== Bos taurus TACSTD2 – Tumor-associated calcium signal transducer 2 ==

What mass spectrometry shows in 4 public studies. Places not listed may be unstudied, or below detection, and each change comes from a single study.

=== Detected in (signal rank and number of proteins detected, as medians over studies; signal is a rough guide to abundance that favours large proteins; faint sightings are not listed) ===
- blastocyst  no. 440 of 2300 (1 study)
- rumen epithelium  no. 790 of 3000 (1 study)

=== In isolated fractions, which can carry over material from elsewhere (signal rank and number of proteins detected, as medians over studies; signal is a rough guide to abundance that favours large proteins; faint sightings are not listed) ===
- uterine fluid, extracellular vesicles  no. 320 of 2100 (1 study)
- seminal plasma, extracellular vesicles  no. 440 of 1800 (1 study)